Title: AP complex subunit beta (ap1b1), Xenopus tropicalis

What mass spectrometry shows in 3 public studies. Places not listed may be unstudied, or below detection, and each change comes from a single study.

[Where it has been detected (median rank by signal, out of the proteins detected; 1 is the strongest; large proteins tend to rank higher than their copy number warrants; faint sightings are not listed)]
- embryo; rank 540 of 1900 (1 study)
- back skin; rank 970 of 2100 (1 study)
- toe tip; rank 1100 of 2300 (1 study)
- toe tip with claw; rank 1200 of 2100 (1 study)

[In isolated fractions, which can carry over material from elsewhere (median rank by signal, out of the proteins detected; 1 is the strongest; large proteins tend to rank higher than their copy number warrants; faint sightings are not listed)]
- skin, stratum corneum; rank 330 of 1200 (1 study)